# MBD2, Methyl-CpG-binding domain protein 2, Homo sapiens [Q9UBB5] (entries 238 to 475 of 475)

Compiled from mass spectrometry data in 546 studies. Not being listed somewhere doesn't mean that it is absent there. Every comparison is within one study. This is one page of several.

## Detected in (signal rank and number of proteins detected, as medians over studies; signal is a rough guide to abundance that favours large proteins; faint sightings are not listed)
* liver  no. 3400 of 6300 (2 studies, 2400 to 4300)
* dermal microvascular endothelial cells  no. 3500 of 6700 (2 studies, 3300 to 3700)
* microglia  no. 3600 of 7200 (1 study)
* A549 cells (Homo sapiens with Severe acute respiratory syndrome coronavirus 2)  no. 3300 of 6000 (2 studies, 2900 to 3800)
* urothelial tumoroids  no. 2600 of 3800 (1 study)
* MDA-MB-231-LM2 cells  no. 3200 of 5600 (1 study)
* renal proximal tubular epithelial cells  no. 3700 of 7500 (1 study)
* OCI-AML3 cells  no. 3100 of 5100 (2 studies, 2200 to 3900)
* proximal tubular epithelial cells  no. 3400 of 6400 (1 study)
* U-937 cells  no. 3400 of 6400 (3 studies, 2900 to 4800)
* ME-1 cells  no. 3300 of 5800 (1 study)
* H441 cells  no. 3800 of 7700 (2 studies, 3600 to 4100)
* BT-549 cells  no. 3600 of 7000 (3 studies, 3200 to 3900)
* lentoid bodies  no. 4000 of 8700 (1 study)
* AsPC-1 cells  no. 3600 of 6700 (1 study)
* JeKo-1 cells  no. 3200 of 5500 (1 study)
* lung  no. 4100 of 8800 (3 studies, 3700 to 4500)
* iPSC-derived macrophages  no. 3700 of 7200 (2 studies, 3500 to 3900)
* U-87 MG cells  no. 3900 of 7900 (2 studies, 3800 to 4000)
* cultured breast cell line  no. 3700 of 6900 (1 study)
* valve interstitial cells  no. 3800 of 7600 (1 study)
* SKOV3-IP1 cells  no. 3500 of 6300 (1 study)
* HSMM-C3 cells  no. 2800 of 4100 (1 study)
* PL-21 cells  no. 3400 of 5700 (1 study)
* cancer cell lines  no. 3700 of 6900 (2 studies, 3300 to 4100)
* aortic smooth muscle cells  no. 3200 of 5300 (1 study)
* NB4 cells  no. 3100 of 4900 (2 studies, 2300 to 4000)
* colon cancer cells  no. 3500 of 6100 (1 study)
* TEX cells  no. 3700 of 6800 (1 study)
* kidney tubular epithelial cells  no. 4300 of 9200 (1 study)
* LPS141 cells  no. 3600 of 6600 (1 study)
* Flp-In 293 cells  no. 3900 of 7700 (1 study)
* HEK293 cells  no. 3800 of 7200 (21 studies, middle half 3400 to 4600)
* K562 cells  no. 3700 of 7000 (12 studies, middle half 3200 to 4100)
* H460 cells  no. 3100 of 4800 (2 studies, 1900 to 4300)
* colon  no. 3400 of 5800 (2 studies, 3300 to 3600)
* Caco-2 cells (Homo sapiens with Severe acute respiratory syndrome coronavirus 2)  no. 3600 of 6300 (2 studies, 3200 to 4000)
* PC-3 cells  no. 3800 of 6900 (7 studies, 2700 to 4500)
* pericytes  no. 3700 of 6500 (1 study)
* SK-N-SH cells (Homo sapiens with Severe acute respiratory syndrome coronavirus 2)  no. 3100 of 4600 (1 study)
* GAMG cells  no. 3800 of 7000 (2 studies, 3500 to 4100)
* MOLM-13 cells  no. 4000 of 7600 (2 studies, 3600 to 4300)
* glioma stem cells  no. 3800 of 7000 (3 studies, 2000 to 4000)
* HPAC cells  no. 3600 of 6100 (1 study)
* THP-1 cells  no. 3600 of 6100 (9 studies, middle half 3400 to 3700)
* HepG2 cells  no. 4000 of 7700 (11 studies, middle half 3600 to 4100)
* hTERT RPE-1 cells  no. 4000 of 7800 (2 studies, 3800 to 4300)
* vertebra  no. 3500 of 5700 (1 study)
* ovarian carcinoma  no. 3000 of 4400 (1 study)
* OCI-AML2 cells  no. 3300 of 5200 (2 studies, 3000 to 3700)
* A549-ACE2 cells (Homo sapiens with Severe acute respiratory syndrome coronavirus 2)  no. 3700 of 6300 (1 study)
* HMC3 cells  no. 4100 of 8100 (2 studies, 3500 to 4800)
* THP-1 macrophages (Homo sapiens with Vaccinia virus)  no. 3900 of 7200 (1 study)
* SU.86.86 cells  no. 4100 of 7900 (1 study)
* THP-1 cells (Homo sapiens with Semliki Forest virus)  no. 3200 of 4900 (1 study)
* HEL92.1.7 cells  no. 3500 of 5800 (1 study)
* Caco-2 cells  no. 4000 of 7400 (1 study)
* MelJuSo cells  no. 3800 of 6700 (1 study)
* SKM-1 cells  no. 3600 of 6000 (1 study)
* A549-ACE2 cells  no. 3700 of 6300 (1 study)
* hepatocytes  no. 3300 of 5100 (1 study)
* prostate cancer organoids  no. 4000 of 7100 (1 study)
* myotubes  no. 3300 of 4800 (1 study)
* 1321N1 cells  no. 4900 of 11000 (1 study)
* KBM-7 cells  no. 4100 of 7500 (1 study)
* DAOY cells  no. 4000 of 7000 (1 study)
* PLB-985 cells  no. 3700 of 5900 (1 study)
* HFFF2 cells (Homo sapiens with Human betaherpesvirus 5)  no. 3900 of 6800 (1 study)
* monocyte-derived macrophages  no. 3600 of 5800 (3 studies, 2800 to 3700)
* EOL-1 cells  no. 3600 of 5900 (1 study)
* MCF7 and T47D cells  no. 4100 of 7400 (1 study)
* MV4-11 cells  no. 4000 of 7000 (4 studies, 3400 to 4400)
* pancreatic neuroendocrine neoplasm  no. 4000 of 7000 (1 study)
* LM2 cells  no. 4100 of 7400 (1 study)
* KM12 cells  no. 3900 of 6700 (1 study)
* MM6 cells  no. 3700 of 5900 (1 study)
* Mono-Mac-6 cells  no. 3700 of 6000 (1 study)
* SK-MEL-28 cells  no. 5000 of 11000 (1 study)
* bone marrow mesenchymal stromal cells  no. 3700 of 5800 (1 study)
* LNCaP cells  no. 3900 of 6500 (4 studies, 3600 to 4400)
* DKFZ-BT66 cells  no. 3700 of 5700 (1 study)
* MRC-5 cells (Homo sapiens with Simian adenovirus Y25 with Severe acute respiratory syndrome coronavirus 2)  no. 3700 of 5900 (1 study)
* liver metastasis  no. 4100 of 7000 (1 study)
* HT-29 cells  no. 4400 of 8300 (4 studies, 1500 to 5000)
* HAP1 cells  no. 4100 of 7200 (8 studies, middle half 3900 to 4600)
* MRC-5 cells  no. 3700 of 5900 (1 study)
* ovarian tumor  no. 4200 of 7300 (3 studies, 4000 to 4200)
* cholangiocytes  no. 4200 of 7500 (1 study)
* colon goblet cells  no. 4000 of 6800 (1 study)
* intestinal organoid monolayers (Homo sapiens with microbial community)  no. 3900 of 6300 (1 study)
* OCI-AML5 cells  no. 3800 of 5900 (1 study)
* Huh7 cells  no. 4200 of 7400 (7 studies, 2700 to 5000)
* MEL202 R625G-DEG cells  no. 4400 of 7900 (1 study)
* HFFF2 cells  no. 4100 of 6700 (1 study)
* HFFF-TERT fibroblasts (Homo sapiens with Human betaherpesvirus 5)  no. 4400 of 7800 (1 study)
* T-REx-293 cells  no. 4700 of 8900 (1 study)
* VCaP cells  no. 4000 of 6300 (2 studies, 3300 to 4700)
* UT-7 cells  no. 3800 of 5900 (1 study)
* KG-1 cells  no. 3900 of 6000 (1 study)
* ML-2 cells  no. 3800 of 5800 (1 study)
* enteroids  no. 4000 of 6300 (1 study)
* SH-SY5Y cells  no. 4600 of 8400 (9 studies, middle half 3700 to 4900)
* iPSC-derived astrocytes  no. 4000 of 6100 (2 studies, 3500 to 4400)
* bronchial epithelial cells (Homo sapiens with Severe acute respiratory syndrome coronavirus 2)  no. 3700 of 5400 (1 study)
* SW480 cells  no. 4400 of 7400 (6 studies, 2800 to 5400)
* D283 Med cells  no. 5000 of 9600 (1 study)
* KM12C cells  no. 4300 of 6800 (1 study)
* SET-2 cells  no. 4000 of 5900 (1 study)
* SIG-M5 cells  no. 4000 of 5800 (1 study)
* jejunal enterocytes  no. 4100 of 6200 (1 study)
* A549-hACE2 cells (Homo sapiens with Severe acute respiratory syndrome coronavirus 2)  no. 4300 of 6700 (1 study)
* Merkel cell carcinoma xenograft tumor (Homo sapiens with Mus musculus)  no. 5400 of 11000 (1 study)
* A549-hACE2 cells  no. 4300 of 6700 (1 study)
* iPSC-derived neural cells  no. 4800 of 8300 (1 study)
* hepatic stellate cells  no. 4300 of 6400 (1 study)
* kidney  no. 4300 of 6400 (1 study)
* head and neck squamous cell carcinoma tumor  no. 5100 of 9200 (1 study)
* cultured adipocytes  no. 4100 of 6000 (1 study)
* SW620 cells  no. 4400 of 6800 (3 studies, 4100 to 5000)
* K029A cells  no. 4400 of 6600 (1 study)
* jejunal mucosa  no. 4300 of 6400 (1 study)
* PANC-1 cells  no. 4600 of 7200 (2 studies)
* kidney tubulointerstitium  no. 4500 of 6800 (1 study)
* glioblastoma cells  no. 5100 of 8700 (2 studies, 4700 to 5400)
* OECM-1 cells  no. 4500 of 6700 (1 study)
* QBI-293 cells  no. 4600 of 7000 (1 study)
* placenta barrier model  no. 4600 of 7000 (1 study)
* OV231 cells  no. 4700 of 7200 (1 study)
* GSC456 glioblastoma stem cells  no. 4600 of 7000 (1 study)
* foreskin fibroblasts  no. 4800 of 7200 (1 study)
* Huh7 cells (Homo sapiens with SARS coronavirus)  no. 4500 of 6500 (1 study)
* exocrine pancreas  no. 4700 of 6700 (1 study)
* metastatic pancreatic ductal adenocarcinoma tumor  no. 4700 of 7000 (1 study)
* A2780 cells  no. 4900 of 7300 (3 studies, 3000 to 5200)
* medulloblastoma  no. 5200 of 8200 (1 study)
* SK-N-BE(2) cells  no. 5000 of 7600 (1 study)
* medulloblastoma tumor  no. 5300 of 8300 (1 study)
* PSN1 cells  no. 6200 of 8900 (1 study)
* iPSC-derived cardiomyocytes  no. 7500 of 11000 (1 study)

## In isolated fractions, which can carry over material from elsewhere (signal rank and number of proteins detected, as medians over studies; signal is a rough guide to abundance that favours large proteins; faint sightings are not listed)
* SU-DHL-5 cells, chromatin  no. 610 of 3400 (1 study)
* foreskin fibroblasts, nucleus  no. 800 of 4500 (1 study)
* HEK293 cells, chromatin  no. 940 of 4500 (1 study)
* fibroblasts, nucleus (Homo sapiens with Murine respirovirus)  no. 1300 of 6600 (1 study)
* fibroblasts, nucleus  no. 1300 of 6600 (1 study)
* RPE1 cells, chromatin  no. 1200 of 4600 (1 study)
* engineered vascular tissue, ECM-enriched extract (guanidine)  no. 2000 of 7800 (1 study)
* glioblastoma cells, mitochondria-associated membranes  no. 2000 of 7500 (1 study)

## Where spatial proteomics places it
* nucleus  NCI-H1568 cells, NCI-H2009 cells, U2OS cells, HEK293 cells, iNeurons
* nucleus, including speckles  HCC827 cells, MCF7 cells, NCI-H322 cells

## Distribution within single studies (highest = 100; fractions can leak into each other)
* haematopoietic and lymphoid cancer cell lines 100, upper aerodigestive tract cancer cell lines 85, esophagus cancer cell lines 78, breast cancer cell lines 66, down to biliary tract cancer cell lines 36
* HCC70 cells 100, HCC1187 cells 100, SK-BR-3 cells 77, HCC1954 cells 75, down to HCC1937 cells 49
* SUM149PT cells 100, MCF7 cells 75, HCC38 cells 65, HCC1143 cells 59, down to MDA-MB-157 cells 46
* foreskin fibroblasts 100, embryoid bodies 29, embryonic stem cells 20
* SD-1 cells 100, KG-1a cells 67, RS4;11 cells 62, ME-1 cells 56, down to SIG-M5 cells 32
* G-361 cells 100, RPMI-7951 cells 88, SK-MEL-1 cells 55, SK-MEL-3 cells 48, down to SH-4 cells 39
* CAL-33 cells 100, Jurkat cells 94, SK-N-AS cells 71, HEK293T cells 27
* RPE1 cells 100, U2OS cells 89, HCT116 cells 88, HEK293T cells 48
* SNU-387 cells 100, HLE cells 65, PH5CH hepatocytes 62, HuH-1 cells 57, down to HuH-6 cells 10
* BLM cells 100, A431 cells 72, Jurkat cells 69, NCI-H1975 cells 63, down to LPS141 cells 31
* Panc 10.05 cells 100, AsPC-1 cells 61, HPAC cells 55, SW1990 cells 9, down to MIA PaCa-2 cells 1
* SNU-387 cells 100, PH5CH-LTm cells 72, HLE cells 66, PH5CM-LTb1 cells 65, down to Huh-6 cells 10
* CaOV3 cells 100, SK-OV-3 cells 93, NIH:OVCAR-3 cells 91, ES-2 cells 78, down to A2780 cells 50
* NOMO-1 cells 100, K562 cells 78, MOLM-16 cells 43

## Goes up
* primary human brain astrocytes cultured from healthy cortical tissue; HIV-1 and SARS-CoV-2 co-infection vs mock: 1.3x (n=3)
* embryoid bodies differentiated from human hi12 iPSCs vs human hi12 induced pluripotent stem cells; embryoid bodies vs iPSCs: 1.3x (n=3)
* embryoid bodies differentiated from human H9 embryonic stem cells vs human H9 embryonic stem cells; embryoid body differentiation vs undifferentiated stem cells: 1.4x (n=3)
* human HCT116 colorectal cancer cells; BRG1 knockout after 8 months vs early time point: 1.7x (n=2)
* human HCT116 colon cancer cells; 40 µM berberine vs DMSO control: 2.2x (n=3, technical repeats)
* human HFFF-TERT fibroblasts; MG132 (from 2 h after infection) vs no MG132, in vaccinia virus infection at 12 h: 1.4x (n=3)
* human HL-60 clone 15 cells; sodium butyrate (0.5 mM, 5 days) vs undifferentiated: 1.6x (n=4)
* human HL-60 clone 15 cells; sodium butyrate plus IL-5 (5 days) vs undifferentiated: 1.7x (n=4)
* human HT-29 colorectal adenocarcinoma cells; 25 µM mitragynine (24 h) vs DMSO vehicle: 1.7x (n=5)
* human HT-29 colorectal adenocarcinoma cells; 50 µM mitragynine (24 h) vs DMSO vehicle: 2x (n=5)
* H9 human embryonic stem cells differentiating into induced neurons by NGN2 induction; day 2 vs day 0 of neuronal differentiation: 1.5x (n=2)
* H9 human embryonic stem cells differentiating into induced neurons by NGN2 induction; day 4 vs day 0 of neuronal differentiation: 2.5x (n=2)
* H9 human embryonic stem cells differentiating into induced neurons by NGN2 induction; day 6 vs day 0 of neuronal differentiation: 3.1x (n=2)
* H9 human embryonic stem cells differentiating into induced neurons by NGN2 induction; day 8 vs day 0 of neuronal differentiation: 3.7x (n=2); this study has 2 more such comparisons
* human iPSC-derived cells carrying doxycycline-inducible NGN2, cultured feeder-free; day 14 of neuronal induction vs undifferentiated iPSCs: quantified only in Day 14 neurons (n=3)
* human induced pluripotent stem cells differentiated into keratinocytes in culture; day 17 of differentiation vs day 0: 12x (n=5)
* human JeKo-1 mantle cell lymphoma cells with CRISPR activation; CTL019 CAR-T cells (3 days) vs no CAR-T cells, non-targeting control: 1.6x (n=3)
* human K562 cells with SNORD98 gene inactivated; PMA vs untreated, in SNORD98-inactivated cells: 1.6x (n=4)
* liver tissue from patients with hepatocellular carcinoma; hepatocellular carcinoma tumor vs adjacent non-tumor tissue: 1.7x (n=124)
* human MCF-7 breast cancer cells FACS-sorted from 3D spheroids; co-culture with neural progenitor cells vs spheroids alone: 1.7x (n=4)
* human OE33 oesophageal adenocarcinoma cells; radioresistant OE33R vs parental radiosensitive OE33P: 1.5x (n=4)
* pancreatic cells differentiated in vitro from human embryonic stem cell line HUES8; day 59 duct-like organoids vs day 13 pancreatic progenitors: 1.9x (n=3)
* human PaTu-8902 pancreatic cancer cells; 5 uM brequinar (7 days) vs DMSO: 1.4x (n=3)
* PMA-differentiated human THP-1 macrophages vs human THP-1 cells; PMA-differentiated M0 macrophages vs undifferentiated THP-1 monocytes: 1.6x (n=3)
* human U1 promonocytic cells latently infected with HIV-1; DON plus prostratin vs untreated: 1.3x (n=3)
* tissue-engineered human veins; reconditioning with whole blood vs decellularized: 1.3x (n=15)

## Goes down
* human 22Rv1 prostate cancer cells vs human RWPE-1 benign prostate epithelial cells; 22Rv1 prostate cancer cells vs benign RWPE-1 cells, both in MEM: 2.6x (n=3)
* purified blood neutrophil granulocytes from humans; chronic granulomatous disease vs healthy: 1.6x (n=5)
* human Flp-In T-REx HEK293 cells inducibly expressing V5-FLAG-tagged GCase or empty vector; E326K GCase overexpression vs empty vector: 1.4x (n=2)
* human HEK293T cells; MG132 vs DMSO in complete medium: 1.5x (n=4)
* human HEK293T cells; MG132 vs DMSO in cysteine-free medium: 1.9x (n=4)
* human HL-60 acute myeloid leukemia cells; venetoclax-azacitidine resistant subline vs parental: 1.6x (n=4)
* human HT-1080 fibrosarcoma cells; miR-940 overexpression vs control pre-miR transfection: 1.6x (n=4)
* human induced pluripotent stem cells 201B7 vs human dermal fibroblasts HDF1388 in culture; iPSC 201B7 vs parental dermal fibroblasts: quantified only in Fibroblasts (n=3)
* immortalized human KM155C25 skeletal muscle satellite cells; differentiation day 4 (96 h) vs proliferating myoblasts (day -1): 1.3x (n=3)
* human LNCaP prostate cancer cells vs human RWPE-1 benign prostate epithelial cells; LNCaP prostate cancer cells vs benign RWPE-1 cells, both in MEM: 3.9x (n=3)
* monocyte-derived myeloid cells from healthy human blood donors vs monocytes from healthy human blood donors; M2 macrophages vs monocytes: 2.1x (n=3)
* cytosolic fraction of human MB135 myoblasts with inducible PABPN1 Ala16; doxycycline-induced expanded PABPN1 (Ala16) vs vehicle: 2.5x (n=3)
* human MCF7 breast cancer cells; long-term estrogen-deprived (LTED) vs parental, both serum-starved and unstimulated: 1.7x (n=3)
* human MCF7 breast cancer cells; long-term estrogen deprivation vs parental regular medium: 2x (n=3)
* human MDA-MB-231 breast cancer cells; palbociclib (7 days) vs DMSO, in serum-containing medium: 1.5x (n=2)
* human MDA-MB-231 breast cancer cells; palbociclib (7 days) vs DMSO, serum-free medium for the last 24 h: 1.6x (n=3)
* human PC3 prostate cancer cells vs human RWPE-1 benign prostate epithelial cells; PC3 prostate cancer cells vs benign RWPE-1 cells, both in MEM: 2.7x (n=3)
* human ReNcell neural stem cells differentiated into neurons; day 8 vs day 0 of neuronal induction, 2D culture: 1.4x (n=2)
* human ReNcell neural stem cells differentiated into neurons; day 18 vs day 0 of neuronal induction, 2D culture: 2.1x (n=2)
* human ReNcell neural stem cells differentiated into neurons; day 8 vs day 0 of neuronal induction, 3D culture: 1.6x (n=2)
* human ReNcell neural stem cells differentiated into neurons; day 18 vs day 0 of neuronal induction, 3D culture: 1.7x (n=2)

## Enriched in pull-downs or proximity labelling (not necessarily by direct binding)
* anti-FLAG pull-downs from human DU145 cells; SpCas9-Flag pull-down vs negative control pull-down: 4.4x (n=3)
* engineered vascular tissues (fibrin-based 3D hydrogels) from primary human aortic smooth muscle cells, deglycosylated; guanidine-extracted ECM-enriched fraction vs tissue lysis buffer soluble fraction: 5x (n=7)
* anti-FLAG pull-downs from nuclear extracts of transfected human Expi293F cells; MBD2a pull-down vs control pull-down: quantified only in MBD2a (n=3)
* anti-FLAG pull-downs from nuclear extracts of transfected human Expi293F cells; MBD2b pull-down vs control pull-down: quantified only in MBD2b (n=3)
* BioID streptavidin pull-downs of BirA*-GR from human Flp-In T-REx 293 cells vs streptavidin pull-downs of BirA* control from human Flp-In T-REx 293 cells; BirA*-GR pull-down vs BirA* alone, both with dexamethasone: 6.2x (n=2)
* nuclear extracts of human FU-UR-1 renal cell carcinoma cells; anti-ASPSCR1 IP vs control IgG IP: 5.7x (n=2)
* anti-FLAG pull-downs from human HAP1 cells; HDAC1-FLAG pull-down vs control pull-down: quantified only in HDAC1-FLAG (n=3)
* streptavidin pull-downs from human HEK293 cells; BirA*Flag-tLT330 pull-down vs BirA*Flag alone: 5.1x (n=3)
* streptavidin pull-downs from human HEK293 cells; tLT330-BirA*Flag pull-down vs BirA*Flag alone: 4.1x (n=3)
* anti-Flag BAR pull-downs from human MCF7-Tet-Off cells with inducible ERα-Flag; ERα-Flag BAR without doxycycline vs with doxycycline (ERα-Flag silenced): 2.9x (n=3)
* BAR pull-downs from human MCF7 cells; ERα BAR vs no-primary-antibody control: 5.5x (n=3)
* streptavidin pull-downs of biotinylated proteins from human MRC-5/hTERT lung fibroblasts expressing TurboID fusions; IRF9-TurboID vs TurboID-GFP, both with IFN-α2 for 20 min: quantified only in IRF9 20 min (n=3)
* streptavidin pull-downs of biotinylated proteins from human MRC-5/hTERT lung fibroblasts expressing TurboID fusions; IRF9-TurboID vs TurboID-GFP, both with IFN-α2 for 120 min: quantified only in IRF9 120 min (n=3)
* co-immunoprecipitations from nuclear fractions of human NCI-H660 cells; anti-BAF155 pull-down vs rabbit IgG control: quantified only in BAF155 H660 (n=3)

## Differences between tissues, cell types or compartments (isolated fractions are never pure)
* Homo sapiens CD4+ T cells; nucleus vs cytosol, resting cells: 8.9x higher (n=3)
* Homo sapiens; cultured fibroblasts vs cultured keratinocytes: 1.8x lower (n=5)
* Homo sapiens; foreskin fibroblasts vs H9 embryonic stem cells: 4.8x higher (n=3)
* Homo sapiens foreskin fibroblasts; nuclear vs cytoplasmic fraction, mock-infected: 22x higher (n=3)
* Homo sapiens HEK293F cells; nuclear fraction vs cytoplasmic fraction: quantified only in nucleus input (n=4)
* Homo sapiens; HepG2 cells vs PH5CH hepatocytes: 1.5x lower (n=3)
* Homo sapiens; PC3 vs 22RV1 cells, both vehicle controls in full medium: 2.7x lower (n=2)

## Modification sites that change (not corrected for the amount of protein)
* S116 phosphorylation (Q9UBB5): human PANC-1 pancreatic carcinoma cells; vvDD-IL2 vaccinia virus infection vs mock: 2.1x higher (n=4)
* S133 phosphorylation (Q9UBB5): human PANC-1 pancreatic carcinoma cells; vvDD-IL2 vaccinia virus infection vs mock: 1.6x higher (n=4)
* S181 phosphorylation (Q9UBB5): human BL-2 Burkitt lymphoma cells; 30 min anti-IgM stimulation vs unstimulated, both with DMSO solvent: 2.4x lower (n=2)
* S181 phosphorylation (Q9UBB5): human HepG2 cells; 10% serum (10 min) vs untreated: 9.8x lower (n=4)
* S407 phosphorylation (Q9UBB5): human retinal pigment epithelial cells; okadaic acid vs untreated: 1.4x lower (n=3)
* S407 phosphorylation (Q9UBB5): human RPE1 epithelial cells; DYRK1B-SFB overexpression (doxycycline, 36 h) vs DYRK1B control line: 1.4x lower (n=2)
* S407 phosphorylation (Q9UBB5): human RPE-1 retinal pigment epithelial cells; kinase-dead DYRK1A(K188R)-SFB vs wild-type DYRK1A-SFB overexpression: 1.5x lower (n=4)